Plasma metabolites in pigs four hours after blast brain injury, femur fractures and hemorrhagic shock, compared with sham

Anesthetized male Yorkshire pigs were given blast traumatic brain injury, bilateral open femur fractures and severe hemorrhagic shock, then resuscitated without aortic balloon occlusion. Sham animals received the same anesthesia and vascular access without injury. Plasma collected four hours after the end of shock was profiled by LC-MS metabolomics.

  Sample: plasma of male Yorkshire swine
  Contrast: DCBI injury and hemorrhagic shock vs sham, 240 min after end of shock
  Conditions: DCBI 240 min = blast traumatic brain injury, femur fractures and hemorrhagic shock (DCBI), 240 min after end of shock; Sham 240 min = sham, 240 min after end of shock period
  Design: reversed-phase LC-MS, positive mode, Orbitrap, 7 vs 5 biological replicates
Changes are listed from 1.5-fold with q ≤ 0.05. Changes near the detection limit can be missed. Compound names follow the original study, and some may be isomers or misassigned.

Of 83 compounds tested, 4 were higher and 1 lower in “DCBI 240 min” than in “Sham 240 min”.

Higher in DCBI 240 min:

| Name | Fold | Consistent replicates |
| --- | --- | --- |
| Biliverdin | 3.9x | 7/7 |
| Kynurenine | 3.3x | 7/7 |
| Nicotinamide | 2.1x | 7/7 |
| Alanine | 1.8x | 7/7 |

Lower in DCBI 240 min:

| Name | Fold | Consistent replicates |
| --- | --- | --- |
| S1P | 2x | 7/7 |

Kynurenine is raised, consistent with inflammation-driven breakdown of tryptophan along the kynurenine pathway. Biliverdin, a product of heme degradation, is also higher, as might be expected with fracture hematomas and transfused blood. Plasma sphingosine-1-phosphate, which is largely supplied by red cells, is lower after injury.